## 1,4-alpha-glucan-branching enzyme (XP_020926442), Sus scrofa

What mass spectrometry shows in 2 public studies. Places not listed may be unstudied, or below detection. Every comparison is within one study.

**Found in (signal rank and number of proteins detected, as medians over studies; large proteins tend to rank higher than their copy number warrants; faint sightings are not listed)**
liver — #100 of 1500 (1 study)
adenohypophysis — #500 of 2600 (1 study)

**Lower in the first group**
GHR knockout vs wild type [adenohypophysis of 6-month-old pigs]: 1.5-fold (n=4)